**LPE-N (FA 18:2)16:0**

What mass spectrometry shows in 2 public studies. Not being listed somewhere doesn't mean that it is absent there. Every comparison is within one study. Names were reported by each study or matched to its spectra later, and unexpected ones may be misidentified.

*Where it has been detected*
  whole body (Haemonchus contortus): 1 study
  intestinal lumen (Homo sapiens): 1 study
  stool (Homo sapiens): 1 study